hycI – Hydrogenase 3 maturation protease in Escherichia coli

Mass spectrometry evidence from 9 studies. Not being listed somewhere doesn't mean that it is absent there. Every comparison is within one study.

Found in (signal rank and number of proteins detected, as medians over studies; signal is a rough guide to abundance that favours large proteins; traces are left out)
  cultured cells [#1400 of 2300 (6 studies, 1100 to 1900)]

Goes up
  early stationary phase vs exponential phase — Escherichia coli K-12 DH5α cells grown in M9LB medium — 2.9-fold (n=3)
  tusA deletion vs wild type — Escherichia coli BW25113 cells grown anaerobically in LB with nitrate — 2.6-fold (n=3)

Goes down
  human serum vs RPMI medium, 2 h — Escherichia coli clinical strain MS14384 cells — 2.3-fold (n=6)
  aerobic vs anaerobic growth, wild type — Escherichia coli K-12 MG1655 cells grown in MOPS glucose minimal medium — 3.5-fold (n=3)
  nitroxoline-resistant mutant M10 vs wild type — Escherichia coli ATCC 25922 grown to early stationary phase in Mueller-Hinton broth — 2.2-fold (n=4)
  2,2'-dipyridyl (iron chelation) vs no chelator, in tusA deletion — Escherichia coli BW25113 cells grown anaerobically in LB with nitrate — 2-fold (n=3)
  corramycin (0.125x MIC) vs DMSO — Escherichia coli ATCC 25922 cells grown in LB to early stationary phase — 2.5-fold (n=4)